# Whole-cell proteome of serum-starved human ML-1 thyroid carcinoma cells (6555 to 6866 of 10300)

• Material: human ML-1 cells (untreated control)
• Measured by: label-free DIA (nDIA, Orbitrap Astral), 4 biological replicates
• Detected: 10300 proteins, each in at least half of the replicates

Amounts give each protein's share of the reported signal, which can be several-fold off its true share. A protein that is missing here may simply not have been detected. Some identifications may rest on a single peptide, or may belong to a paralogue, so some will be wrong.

| rank | gene | accession | protein | abundance (ppm) |
| --- | --- | --- | --- | --- |
| 6555 | UBE3B | Q7Z3V4 | Ubiquitin-protein ligase E3B | 9 |
| 6556 | HDAC4 | P56524 | Histone deacetylase 4 | 9 |
| 6557 | SMIM1 | B2RUZ4 | Small integral membrane protein 1 | 9 |
| 6558 | DDX59 | Q5T1V6 | Probable ATP-dependent RNA helicase DDX59 | 9 |
| 6559 | KLHL42 | Q9P2K6 | Kelch-like protein 42 | 9 |
| 6560 | SLC37A4 | O43826 | Glucose-6-phosphate exchanger SLC37A4 | 9 |
| 6561 | NEFL | P07196 | Neurofilament light polypeptide | 9 |
| 6562 | SAV1 | Q9H4B6 | Protein salvador homolog 1 | 9 |
| 6563 | IFI27L2 | Q9H2X8 | Interferon alpha-inducible protein 27-like protein 2 | 8.9 |
| 6564 | MIEF1 | Q9NQG6 | Mitochondrial dynamics protein MIEF1 | 8.9 |
| 6565 | IFRD1 | O00458 | Interferon-related developmental regulator 1 | 8.9 |
| 6566 | CYP2U1 | Q7Z449 | Cytochrome P450 2U1 | 8.9 |
| 6567 | FKRP | Q9H9S5 | Ribitol 5-phosphate transferase FKRP | 8.9 |
| 6568 | ESRP2 | Q9H6T0 | Epithelial splicing regulatory protein 2 | 8.9 |
| 6569 | UQCC4 | Q4G0I0 | Ubiquinol-cytochrome c reductase complex assembly factor 4 | 8.9 |
| 6570 | ASXL2 | Q76L83 | Putative Polycomb group protein ASXL2 | 8.9 |
| 6571 | UBTD2 | Q8WUN7 | Ubiquitin domain-containing protein 2 | 8.9 |
| 6572 | TRPS1 | Q9UHF7 | Zinc finger transcription factor Trps1 | 8.9 |
| 6573 | SASH1 | O94885 | SAM and SH3 domain-containing protein 1 | 8.9 |
| 6574 | PDE1C | Q14123 | Dual specificity calcium/calmodulin-dependent 3',5'-cyclic nucleotide phosphodiesterase 1C | 8.9 |
| 6575 | OGFOD2 | Q6N063 | 2-oxoglutarate and iron-dependent oxygenase domain-containing protein 2 | 8.9 |
| 6576 | ALG12 | Q9BV10 | Dol-P-Man:Man(7)GlcNAc(2)-PP-Dol alpha-1,6-mannosyltransferase | 8.9 |
| 6577 | STXBP5L | Q9Y2K9 | Syntaxin-binding protein 5-like | 8.9 |
| 6578 | INPP5K | Q9BT40 | Inositol polyphosphate 5-phosphatase K | 8.9 |
| 6579 | CHST10 | O43529 | Carbohydrate sulfotransferase 10 | 8.9 |
| 6580 | NAA16 | Q6N069 | N-alpha-acetyltransferase 16, NatA auxiliary subunit | 8.9 |
| 6581 | SH3BP5L | Q7L8J4 | SH3 domain-binding protein 5-like | 8.9 |
| 6582 | TCIM | Q9NR00 | Transcriptional and immune response regulator | 8.9 |
| 6583 | RPP21 | Q9H633 | Ribonuclease P protein subunit p21 | 8.9 |
| 6584 | GTPBP3 | Q969Y2 | 5-taurinomethyluridine-[tRNA] synthase subunit GTPB3, mitochondrial | 8.9 |
| 6585 | FILIP1 | Q7Z7B0 | Filamin-A-interacting protein 1 | 8.9 |
| 6586 | TWSG1 | Q9GZX9 | Twisted gastrulation protein homolog 1 | 8.9 |
| 6587 | RAB31 | Q13636 | Ras-related protein Rab-31 | 8.9 |
| 6588 | PLEKHG2 | Q9H7P9 | Pleckstrin homology domain-containing family G member 2 | 8.8 |
| 6589 | AIF1L | Q9BQI0 | Allograft inflammatory factor 1-like | 8.8 |
| 6590 | EXTL2 | Q9UBQ6 | Exostosin-like 2 | 8.8 |
| 6591 | TRNAU1AP | Q9NX07 | tRNA selenocysteine 1-associated protein 1 | 8.8 |
| 6592 | DOLPP1 | Q86YN1 | Dolichyldiphosphatase 1 | 8.8 |
| 6593 | C14orf119 | Q9NWQ9 | Uncharacterized protein C14orf119 | 8.8 |
| 6594 | RLIG1 | Q8N999 | RNA ligase 1 | 8.8 |
| 6595 | CDH6 | P55285 | Cadherin-6 | 8.8 |
| 6596 | FOXE1 | O00358 | Forkhead box protein E1 | 8.8 |
| 6597 | TFF3 | Q07654 | Trefoil factor 3 | 8.8 |
| 6598 | ABCC3 | O15438 | ATP-binding cassette sub-family C member 3 | 8.8 |
| 6599 | AFTPH | Q6ULP2 | Aftiphilin | 8.8 |
| 6600 | NARF | Q9UHQ1 | Nuclear prelamin A recognition factor | 8.8 |
| 6601 | TM7SF3 | Q9NS93 | Transmembrane 7 superfamily member 3 | 8.8 |
| 6602 | GOLGA8R | I6L899 | Golgin subfamily A member 8R | 8.8 |
| 6603 | H2AX | P16104 | Histone H2AX | 8.8 |
| 6604 | ZDHHC20 | Q5W0Z9 | Palmitoyltransferase ZDHHC20 | 8.8 |
| 6605 | CYP27B1 | O15528 | 25-hydroxyvitamin D-1 alpha hydroxylase, mitochondrial | 8.8 |
| 6606 | MYH1 | P12882 | Myosin-1 | 8.8 |
| 6607 | TESC | Q96BS2 | Calcineurin B homologous protein 3 | 8.8 |
| 6608 | DENND3 | A2RUS2 | DENN domain-containing protein 3 | 8.8 |
| 6609 | ADAT3 | Q96EY9 | Probable inactive tRNA-specific adenosine deaminase-like protein 3 | 8.8 |
| 6610 | DDA1 | Q9BW61 | DET1- and DDB1-associated protein 1 | 8.7 |
| 6611 | PPM1H | Q9ULR3 | Protein phosphatase 1H | 8.7 |
| 6612 | ANTXR2 | P58335 | Anthrax toxin receptor 2 | 8.7 |
| 6613 | C1RL | Q9NZP8 | Complement C1r subcomponent-like protein | 8.7 |
| 6614 | COPZ2 | Q9P299 | Coatomer subunit zeta-2 | 8.7 |
| 6615 | E2F5 | Q15329 | Transcription factor E2F5 | 8.7 |
| 6616 | TUSC3 | Q13454 | Dolichyl-diphosphooligosaccharide--protein glycosyltransferase subunit TUSC3 | 8.7 |
| 6617 | GTPBP8 | Q8N3Z3 | GTP-binding protein 8 | 8.7 |
| 6618 | TBC1D22B | Q9NU19 | TBC1 domain family member 22B | 8.7 |
| 6619 | INAFM2 | P0DMQ5 | Putative transmembrane protein INAFM2 | 8.7 |
| 6620 | ECM1 | Q16610 | Extracellular matrix protein 1 | 8.7 |
| 6621 | EFEMP1 | Q12805 | EGF-containing fibulin-like extracellular matrix protein 1 | 8.7 |
| 6622 | TMEM104 | Q8NE00 | Transmembrane protein 104 | 8.7 |
| 6623 | WASF1 | Q92558 | Actin-binding protein WASF1 | 8.7 |
| 6624 | SLC38A7 | Q9NVC3 | Sodium-coupled neutral amino acid transporter 7 | 8.7 |
| 6625 | LIN54 | Q6MZP7 | Protein lin-54 homolog | 8.7 |
| 6626 | PNISR | Q8TF01 | Arginine/serine-rich protein PNISR | 8.7 |
| 6627 | LITAF | Q99732 | Lipopolysaccharide-induced tumor necrosis factor-alpha factor | 8.7 |
| 6628 | FGD1 | P98174 | FYVE, RhoGEF and PH domain-containing protein 1 | 8.7 |
| 6629 | HSPA12B | Q96MM6 | Heat shock 70 kDa protein 12B | 8.7 |
| 6630 | GTF3A | Q92664 | Transcription factor IIIA | 8.7 |
| 6631 | CLK3 | P49761 | Dual specificity protein kinase CLK3 | 8.7 |
| 6632 | TCF7L2 | Q9NQB0 | Transcription factor 7-like 2 | 8.7 |
| 6633 | LIMD2 | Q9BT23 | LIM domain-containing protein 2 | 8.7 |
| 6634 | ARID4B | Q4LE39 | AT-rich interactive domain-containing protein 4B | 8.6 |
| 6635 | SLC46A3 | Q7Z3Q1 | Lysosomal proton-coupled steroid conjugate and bile acid symporter SLC46A3 | 8.6 |
| 6636 | NCKAP1L | P55160 | Nck-associated protein 1-like | 8.6 |
| 6637 | ASB1 | Q9Y576 | Ankyrin repeat and SOCS box protein 1 | 8.6 |
| 6638 | COQ3 | Q9NZJ6 | Ubiquinone biosynthesis O-methyltransferase, mitochondrial | 8.6 |
| 6639 | ALDH1L2 | Q3SY69 | Mitochondrial 10-formyltetrahydrofolate dehydrogenase | 8.6 |
| 6640 | ZNF93 | P35789 | Zinc finger protein 93 | 8.6 |
| 6641 | NR2C2AP | Q86WQ0 | Nuclear receptor 2C2-associated protein | 8.6 |
| 6642 | SUOX | P51687 | Sulfite oxidase, mitochondrial | 8.6 |
| 6643 | DNAJC5 | Q9H3Z4 | DnaJ homolog subfamily C member 5 | 8.6 |
| 6644 | FBXO42 | Q6P3S6 | F-box only protein 42 | 8.6 |
| 6645 | RNF113B | Q8IZP6 | RING finger protein 113B | 8.6 |
| 6646 | CENPE | Q02224 | Centromere-associated protein E | 8.6 |
| 6647 | CYREN | Q9BWK5 | Cell cycle regulator of non-homologous end joining | 8.6 |
| 6648 | OSCP1 | Q8WVF1 | Protein OSCP1 | 8.6 |
| 6649 | FAS | P25445 | Tumor necrosis factor receptor superfamily member 6 | 8.6 |
| 6650 | MARF1 | Q9Y4F3 | Meiosis regulator and mRNA stability factor 1 | 8.6 |
| 6651 | LCMT2 | O60294 | tRNA wybutosine-synthesizing protein 4 | 8.6 |
| 6652 | PLEKHG4 | Q58EX7 | Puratrophin-1 | 8.6 |
| 6653 | UIMC1 | Q96RL1 | BRCA1-A complex subunit RAP80 | 8.6 |
| 6654 | TTL | Q8NG68 | Tubulin--tyrosine ligase | 8.6 |
| 6655 | PHLDA1 | Q8WV24 | Pleckstrin homology-like domain family A member 1 | 8.6 |
| 6656 | FBRSL1 | Q9HCM7 | Fibrosin-1-like protein | 8.6 |
| 6657 | NEK1 | Q96PY6 | Serine/threonine-protein kinase Nek1 | 8.6 |
| 6658 | L1RE1 | Q9UN81 | LINE-1 retrotransposable element ORF1 protein | 8.6 |
| 6659 | MANBAL | Q9NQG1 | Protein MANBAL | 8.6 |
| 6660 | LAMA3 | Q16787 | Laminin subunit alpha-3 | 8.6 |
| 6661 | KATNAL1 | Q9BW62 | Katanin p60 ATPase-containing subunit A-like 1 | 8.5 |
| 6662 | OGFRL1 | Q5TC84 | Opioid growth factor receptor-like protein 1 | 8.5 |
| 6663 | DCAF16 | Q9NXF7 | DDB1- and CUL4-associated factor 16 | 8.5 |
| 6664 | GSTM1 | P09488 | Glutathione S-transferase Mu 1 | 8.5 |
| 6665 | ZNF143 | P52747 | Zinc finger protein 143 | 8.5 |
| 6666 | C1GALT1 | Q9NS00 | Glycoprotein-N-acetylgalactosamine 3-beta-galactosyltransferase 1 | 8.5 |
| 6667 | CHAF1A | Q13111 | Chromatin assembly factor 1 subunit A | 8.5 |
| 6668 | PEX16 | Q9Y5Y5 | Peroxisomal membrane protein PEX16 | 8.5 |
| 6669 | KALRN | O60229 | Kalirin | 8.5 |
| 6670 | ABCG2 | Q9UNQ0 | Broad substrate specificity ATP-binding cassette transporter ABCG2 | 8.5 |
| 6671 | IL6ST | P40189 | Interleukin-6 receptor subunit beta | 8.5 |
| 6672 | WRAP53 | Q9BUR4 | Telomerase Cajal body protein 1 | 8.5 |
| 6673 | COL5A2 | P05997 | Collagen alpha-2(V) chain | 8.5 |
| 6674 | IL18R1 | Q13478 | Interleukin-18 receptor 1 | 8.5 |
| 6675 | TRIM22 | Q8IYM9 | E3 ubiquitin-protein ligase TRIM22 | 8.5 |
| 6676 | RAB28 | P51157 | Ras-related protein Rab-28 | 8.5 |
| 6677 | TAF9B | Q9HBM6 | Transcription initiation factor TFIID subunit 9B | 8.5 |
| 6678 | MED22 | Q15528 | Mediator of RNA polymerase II transcription subunit 22 | 8.5 |
| 6679 | TUBGCP6 | Q96RT7 | Gamma-tubulin complex component 6 | 8.5 |
| 6680 | FBXL15 | Q9H469 | F-box/LRR-repeat protein 15 | 8.5 |
| 6681 | TOR2A | Q5JU69 | Torsin-2A | 8.5 |
| 6682 | CTIF | O43310 | CBP80/20-dependent translation initiation factor | 8.5 |
| 6683 | BBS9 | Q3SYG4 | Protein PTHB1 | 8.5 |
| 6684 | ZCCHC9 | Q8N567 | Zinc finger CCHC domain-containing protein 9 | 8.5 |
| 6685 | GMEB1 | Q9Y692 | Glucocorticoid modulatory element-binding protein 1 | 8.5 |
| 6686 | IL17RA | Q96F46 | Interleukin-17 receptor A | 8.5 |
| 6687 | KBTBD2 | Q8IY47 | Kelch repeat and BTB domain-containing protein 2 | 8.5 |
| 6688 | TRAF3IP1 | Q8TDR0 | TRAF3-interacting protein 1 | 8.5 |
| 6689 | CENPV | Q7Z7K6 | Centromere protein V | 8.4 |
| 6690 | DYNC2I2 | Q96EX3 | Cytoplasmic dynein 2 intermediate chain 2 | 8.4 |
| 6691 | DENND2B | P78524 | DENN domain-containing protein 2B | 8.4 |
| 6692 | SPAG5 | Q96R06 | Sperm-associated antigen 5 | 8.4 |
| 6693 | CDC20 | Q12834 | Cell division cycle protein 20 homolog | 8.4 |
| 6694 | ASH1L | Q9NR48 | Histone-lysine N-methyltransferase ASH1L | 8.4 |
| 6695 | PTPRK | Q15262 | Receptor-type tyrosine-protein phosphatase kappa | 8.4 |
| 6696 | HERPUD1 | Q15011 | Homocysteine-responsive endoplasmic reticulum-resident ubiquitin-like domain member 1 protein | 8.4 |
| 6697 | CTSS | P25774 | Cathepsin S | 8.4 |
| 6698 | MDK | P21741 | Midkine | 8.4 |
| 6699 | HPDL | Q96IR7 | 4-hydroxyphenylpyruvate dioxygenase-like protein | 8.4 |
| 6700 | KIAA1671 | Q9BY89 | Uncharacterized protein KIAA1671 | 8.4 |
| 6701 | GTPBP2 | Q9BX10 | GTP-binding protein 2 | 8.4 |
| 6702 | PLPP1 | O14494 | Phospholipid phosphatase 1 | 8.4 |
| 6703 | NTHL1 | P78549 | Endonuclease III-like protein 1 | 8.4 |
| 6704 | GPN3 | Q9UHW5 | GPN-loop GTPase 3 | 8.4 |
| 6705 | FIG4 | Q92562 | Polyphosphoinositide phosphatase | 8.4 |
| 6706 | STIM2 | Q9P246 | Stromal interaction molecule 2 | 8.4 |
| 6707 | ZKSCAN1 | P17029 | Zinc finger protein with KRAB and SCAN domains 1 | 8.4 |
| 6708 | NECTIN3 | Q9NQS3 | Nectin-3 | 8.4 |
| 6709 | ZFC3H1 | O60293 | Zinc finger C3H1 domain-containing protein | 8.4 |
| 6710 | RAVER2 | Q9HCJ3 | Ribonucleoprotein PTB-binding 2 | 8.4 |
| 6711 | CGAS | Q8N884 | Cyclic GMP-AMP synthase | 8.4 |
| 6712 | PLPP2 | O43688 | Phospholipid phosphatase 2 | 8.4 |
| 6713 | MRPL52 | Q86TS9 | Large ribosomal subunit protein mL52 | 8.4 |
| 6714 | CCDC92 | Q53HC0 | Coiled-coil domain-containing protein 92 | 8.4 |
| 6715 | EBF3 | Q9H4W6 | Transcription factor COE3 | 8.4 |
| 6716 | MAPK7 | Q13164 | Mitogen-activated protein kinase 7 | 8.4 |
| 6717 | PLAUR | Q03405 | Urokinase plasminogen activator surface receptor | 8.4 |
| 6718 | GCNT1 | Q02742 | Beta-1,3-galactosyl-O-glycosyl-glycoprotein beta-1,6-N-acetylglucosaminyltransferase | 8.4 |
| 6719 | LARP6 | Q9BRS8 | La-related protein 6 | 8.4 |
| 6720 | NSL1 | Q96IY1 | Kinetochore-associated protein NSL1 homolog | 8.3 |
| 6721 | RUNDC3A | Q59EK9 | RUN domain-containing protein 3A | 8.3 |
| 6722 | SMCR8 | Q8TEV9 | Guanine nucleotide exchange protein SMCR8 | 8.3 |
| 6723 | MTERF1 | Q99551 | Transcription termination factor 1, mitochondrial | 8.3 |
| 6724 | FAM8A1 | Q9UBU6 | Protein FAM8A1 | 8.3 |
| 6725 | PDSS2 | Q86YH6 | All trans-polyprenyl-diphosphate synthase PDSS2 | 8.3 |
| 6726 | MMAA | Q8IVH4 | Methylmalonic aciduria type A protein, mitochondrial | 8.3 |
| 6727 | TSPOAP1 | O95153 | Peripheral-type benzodiazepine receptor-associated protein 1 | 8.3 |
| 6728 | SERINC3 | Q13530 | Serine incorporator 3 | 8.3 |
| 6729 | SENP1 | Q9P0U3 | Sentrin-specific protease 1 | 8.3 |
| 6730 | MILR1 | Q7Z6M3 | Allergin-1 | 8.3 |
| 6731 | CALCOCO2 | Q13137 | Calcium-binding and coiled-coil domain-containing protein 2 | 8.3 |
| 6732 | AGER | Q15109 | Advanced glycosylation end product-specific receptor | 8.3 |
| 6733 | RHBDF2 | Q6PJF5 | Inactive rhomboid protein 2 | 8.3 |
| 6734 | POP5 | Q969H6 | Ribonuclease P/MRP protein subunit POP5 | 8.3 |
| 6735 | FBXO3 | Q9UK99 | F-box only protein 3 | 8.3 |
| 6736 | RSAD1 | Q9HA92 | Radical S-adenosyl methionine domain-containing protein 1, mitochondrial | 8.3 |
| 6737 | IFNGR1 | P15260 | Interferon gamma receptor 1 | 8.3 |
| 6738 | DGKZ | Q13574 | Diacylglycerol kinase zeta | 8.3 |
| 6739 | NHEJ1 | Q9H9Q4 | Non-homologous end-joining factor 1 | 8.3 |
| 6740 | ANGPTL2 | Q9UKU9 | Angiopoietin-related protein 2 | 8.3 |
| 6741 | BLOC1S5 | Q8TDH9 | Biogenesis of lysosome-related organelles complex 1 subunit 5 | 8.3 |
| 6742 | GTSE1 | Q9NYZ3 | G2 and S phase-expressed protein 1 | 8.2 |
| 6743 | MTFR2 | Q6P444 | Mitochondrial fission regulator 2 | 8.2 |
| 6744 | ACSL5 | Q9ULC5 | Long-chain-fatty-acid--CoA ligase 5 | 8.2 |
| 6745 | PRUNE2 | Q8WUY3 | Protein prune homolog 2 | 8.2 |
| 6746 | CFI | P05156 | Complement factor I | 8.2 |
| 6747 | FOSL2 | P15408 | Fos-related antigen 2 | 8.2 |
| 6748 | ANPEP | P15144 | Aminopeptidase N | 8.2 |
| 6749 | ARL4C | P56559 | ADP-ribosylation factor-like protein 4C | 8.2 |
| 6750 | NBDY | A0A0U1RRE5 | Negative regulator of P-body association | 8.2 |
| 6751 | MMS22L | Q6ZRQ5 | Protein MMS22-like | 8.2 |
| 6752 | HGSNAT | Q68CP4 | Heparan-alpha-glucosaminide N-acetyltransferase | 8.2 |
| 6753 | APLF | Q8IW19 | Aprataxin and PNK-like factor | 8.2 |
| 6754 | SYNGR3 | O43761 | Synaptogyrin-3 | 8.2 |
| 6755 | IFI44 | Q8TCB0 | Interferon-induced protein 44 | 8.2 |
| 6756 | CAPN15 | O75808 | Calpain-15 | 8.2 |
| 6757 | RNASEL | Q05823 | 2-5A-dependent ribonuclease | 8.2 |
| 6758 | SPHK2 | Q9NRA0 | Sphingosine kinase 2 | 8.2 |
| 6759 | PCDH7 | O60245 | Protocadherin-7 | 8.2 |
| 6760 | PLXNA3 | P51805 | Plexin-A3 | 8.2 |
| 6761 | USP16 | Q9Y5T5 | Ubiquitin carboxyl-terminal hydrolase 16 | 8.2 |
| 6762 | ZFAND5 | O76080 | AN1-type zinc finger protein 5 | 8.2 |
| 6763 | BNIP3L | O60238 | BCL2/adenovirus E1B 19 kDa protein-interacting protein 3-like | 8.2 |
| 6764 | KHDRBS3 | O75525 | KH domain-containing, RNA-binding, signal transduction-associated protein 3 | 8.2 |
| 6765 | PBLD | P30039 | Phenazine biosynthesis-like domain-containing protein | 8.2 |
| 6766 | TSPAN9 | O75954 | Tetraspanin-9 | 8.2 |
| 6767 | SLITRK5 | O94991 | SLIT and NTRK-like protein 5 | 8.2 |
| 6768 | SMYD2 | Q9NRG4 | N-lysine methyltransferase SMYD2 | 8.1 |
| 6769 | APOBEC3G | Q9HC16 | DNA dC->dU-editing enzyme APOBEC-3G | 8.1 |
| 6770 | CDIN1 | Q9Y2V0 | CDAN1-interacting nuclease 1 | 8.1 |
| 6771 | VSIR | Q9H7M9 | V-type immunoglobulin domain-containing suppressor of T-cell activation | 8.1 |
| 6772 | C1orf226 | A1L170 | Uncharacterized protein C1orf226 | 8.1 |
| 6773 | WDR5B | Q86VZ2 | WD repeat-containing protein 5B | 8.1 |
| 6774 | MAGI3 | Q5TCQ9 | Membrane-associated guanylate kinase, WW and PDZ domain-containing protein 3 | 8.1 |
| 6775 | SLC12A5 | Q9H2X9 | Solute carrier family 12 member 5 | 8.1 |
| 6776 | ESRRB | O95718 | Steroid hormone receptor ERR2 | 8.1 |
| 6777 | TMSB15B | A0A087X1C1 | Thymosin beta-15B | 8.1 |
| 6778 | YJU2 | Q9BW85 | Splicing factor YJU2 | 8.1 |
| 6779 | WDR59 | Q6PJI9 | GATOR2 complex protein WDR59 | 8.1 |
| 6780 | CLSTN1 | O94985 | Calsyntenin-1 | 8.1 |
| 6781 | NUF2 | Q9BZD4 | Kinetochore protein Nuf2 | 8.1 |
| 6782 | USP36 | Q9P275 | Ubiquitin carboxyl-terminal hydrolase 36 | 8.1 |
| 6783 | IBTK | Q9P2D0 | Inhibitor of Bruton tyrosine kinase | 8.1 |
| 6784 | PIP4P2 | Q8N4L2 | Type 2 phosphatidylinositol 4,5-bisphosphate 4-phosphatase | 8.1 |
| 6785 | SLC25A25 | Q6KCM7 | Mitochondrial adenyl nucleotide antiporter SLC25A25 | 8.1 |
| 6786 | SS18 | Q15532 | Protein SSXT | 8.1 |
| 6787 | TMEM237 | Q96Q45 | Transmembrane protein 237 | 8.1 |
| 6788 | CLIC5 | Q9NZA1 | Chloride intracellular channel protein 5 | 8.1 |
| 6789 | TPST1 | O60507 | Protein-tyrosine sulfotransferase 1 | 8.1 |
| 6790 | MINDY1 | Q8N5J2 | Ubiquitin carboxyl-terminal hydrolase MINDY-1 | 8.1 |
| 6791 | CALCOCO1 | Q9P1Z2 | Calcium-binding and coiled-coil domain-containing protein 1 | 8.1 |
| 6792 | DTWD2 | Q8NBA8 | tRNA-uridine aminocarboxypropyltransferase 2 | 8.1 |
| 6793 | WRN | Q14191 | Bifunctional 3'-5' exonuclease/ATP-dependent helicase WRN | 8.1 |
| 6794 | ACBD7 | Q8N6N7 | Acyl-CoA-binding domain-containing protein 7 | 8.1 |
| 6795 | RHBDF1 | Q96CC6 | Inactive rhomboid protein 1 | 8.1 |
| 6796 | PYCARD | Q9ULZ3 | Apoptosis-associated speck-like protein containing a CARD | 8 |
| 6797 | DCAF5 | Q96JK2 | DDB1- and CUL4-associated factor 5 | 8 |
| 6798 | MTFR1 | Q15390 | Mitochondrial fission regulator 1 | 8 |
| 6799 | CYP7B1 | O75881 | Cytochrome P450 7B1 | 8 |
| 6800 | FGFR1OP2 | Q9NVK5 | FGFR1 oncogene partner 2 | 8 |
| 6801 | C1GALT1C1 | Q96EU7 | C1GALT1-specific chaperone 1 | 8 |
| 6802 | CKS1B | P61024 | Cyclin-dependent kinases regulatory subunit 1 | 8 |
| 6803 | BLOC1S6 | Q9UL45 | Biogenesis of lysosome-related organelles complex 1 subunit 6 | 8 |
| 6804 | TARBP1 | Q13395 | tRNA (guanosine(18)-2'-O)-methyltransferase TARBP1 | 8 |
| 6805 | REV1 | Q9UBZ9 | DNA repair protein REV1 | 8 |
| 6806 | ITFG2 | Q969R8 | KICSTOR complex protein ITFG2 | 8 |
| 6807 | EYA4 | O95677 | Protein phosphatase EYA4 | 8 |
| 6808 | TAF10 | Q12962 | Transcription initiation factor TFIID subunit 10 | 8 |
| 6809 | JAK2 | O60674 | Tyrosine-protein kinase JAK2 | 8 |
| 6810 | SNX30 | Q5VWJ9 | Sorting nexin-30 | 8 |
| 6811 | SMG7 | Q92540 | Nonsense-mediated mRNA decay factor SMG7 | 8 |
| 6812 | BRWD1 | Q9NSI6 | Bromodomain and WD repeat-containing protein 1 | 8 |
| 6813 | USP41 | Q3LFD5 | Putative ubiquitin carboxyl-terminal hydrolase 41 | 8 |
| 6814 | IFT22 | Q9H7X7 | Intraflagellar transport protein 22 homolog | 8 |
| 6815 | UVRAG | Q9P2Y5 | UV radiation resistance-associated gene protein | 8 |
| 6816 | MYORG | Q6NSJ0 | Myogenesis-regulating glycosidase | 8 |
| 6817 | MAD2L1BP | Q15013 | MAD2L1-binding protein | 8 |
| 6818 | CLASRP | Q8N2M8 | CLK4-associating serine/arginine rich protein | 8 |
| 6819 | OSMR | Q99650 | Oncostatin-M-specific receptor subunit beta | 8 |
| 6820 | CHCHD7 | Q9BUK0 | Coiled-coil-helix-coiled-coil-helix domain-containing protein 7 | 8 |
| 6821 | IGF2 | P01344 | Insulin-like growth factor 2 | 8 |
| 6822 | DAXX | Q9UER7 | Death domain-associated protein 6 | 8 |
| 6823 | SLC39A6 | Q13433 | Zinc transporter ZIP6 | 8 |
| 6824 | GTF2H3 | Q13889 | General transcription factor IIH subunit 3 | 7.9 |
| 6825 | NAA38 | Q9BRA0 | N-alpha-acetyltransferase 38, NatC auxiliary subunit | 7.9 |
| 6826 | SLC7A11 | Q9UPY5 | Cystine/glutamate transporter | 7.9 |
| 6827 | ATP9B | O43861 | Probable phospholipid-transporting ATPase IIB | 7.9 |
| 6828 | ATG4A | Q8WYN0 | Cysteine protease ATG4A | 7.9 |
| 6829 | C9orf78 | Q9NZ63 | Splicing factor C9orf78 | 7.9 |
| 6830 | PKMYT1 | Q99640 | Membrane-associated tyrosine- and threonine-specific cdc2-inhibitory kinase | 7.9 |
| 6831 | DROSHA | Q9NRR4 | Ribonuclease 3 | 7.9 |
| 6832 | NRBP2 | Q9NSY0 | Nuclear receptor-binding protein 2 | 7.9 |
| 6833 | VDR | P11473 | Vitamin D3 receptor | 7.9 |
| 6834 | GPC4 | O75487 | Glypican-4 | 7.9 |
| 6835 | CBX6 | O95503 | Chromobox protein homolog 6 | 7.9 |
| 6836 | CMTR2 | Q8IYT2 | Cap-specific mRNA (nucleoside-2'-O-)-methyltransferase 2 | 7.9 |
| 6837 | ECHDC3 | Q96DC8 | Enoyl-CoA hydratase domain-containing protein 3, mitochondrial | 7.9 |
| 6838 | DIP2C | Q9Y2E4 | Disco-interacting protein 2 homolog C | 7.9 |
| 6839 | METTL15P1 | P0C7V9 | Putative methyltransferase-like protein 15P1 | 7.9 |
| 6840 | APC | P25054 | Adenomatous polyposis coli protein | 7.9 |
| 6841 | CASP4 | P49662 | Caspase-4 | 7.9 |
| 6842 | INPP5A | Q14642 | Inositol polyphosphate-5-phosphatase A | 7.9 |
| 6843 | TRMT13 | Q9NUP7 | tRNA:m(4)X modification enzyme TRM13 homolog | 7.9 |
| 6844 | ZBTB20 | Q9HC78 | Zinc finger and BTB domain-containing protein 20 | 7.9 |
| 6845 | TMEM130 | Q8N3G9 | Transmembrane protein 130 | 7.9 |
| 6846 | PLSCR1 | O15162 | Phospholipid scramblase 1 | 7.9 |
| 6847 | PTPN3 | P26045 | Tyrosine-protein phosphatase non-receptor type 3 | 7.9 |
| 6848 | PCGF5 | Q86SE9 | Polycomb group RING finger protein 5 | 7.9 |
| 6849 | VPS37C | A5D8V6 | Vacuolar protein sorting-associated protein 37C | 7.9 |
| 6850 | ACTR8 | Q9H981 | Actin-related protein 8 | 7.8 |
| 6851 | PLAT | P00750 | Tissue-type plasminogen activator | 7.8 |
| 6852 | SEC11C | Q9BY50 | Signal peptidase complex catalytic subunit SEC11C | 7.8 |
| 6853 | GLMP | Q8WWB7 | Glycosylated lysosomal membrane protein | 7.8 |
| 6854 | FLVCR1 | Q9Y5Y0 | Choline/ethanolamine transporter FLVCR1 | 7.8 |
| 6855 | UGCG | Q16739 | Ceramide glucosyltransferase | 7.8 |
| 6856 | PATZ1 | Q9HBE1 | POZ-, AT hook-, and zinc finger-containing protein 1 | 7.8 |
| 6857 | LAMA1 | P25391 | Laminin subunit alpha-1 | 7.8 |
| 6858 | ST6GALNAC3 | Q8NDV1 | Alpha-N-acetylgalactosaminide alpha-2,6-sialyltransferase 3 | 7.8 |
| 6859 | SNAP25 | P60880 | Synaptosomal-associated protein 25 | 7.8 |
| 6860 | NUSAP1 | Q9BXS6 | Nucleolar and spindle-associated protein 1 | 7.8 |
| 6861 | TOMM40L | Q969M1 | Mitochondrial import receptor subunit TOM40B | 7.8 |
| 6862 | PHYKPL | Q8IUZ5 | 5-phosphohydroxy-L-lysine phospho-lyase | 7.8 |
| 6863 | COMTD1 | Q86VU5 | Catechol O-methyltransferase domain-containing protein 1 | 7.8 |
| 6864 | GPR179 | Q6PRD1 | Probable G-protein coupled receptor 179 | 7.8 |
| 6865 | ACTR5 | Q9H9F9 | Actin-related protein 5 | 7.8 |
| 6866 | RNF149 | Q8NC42 | E3 ubiquitin-protein ligase RNF149 | 7.8 |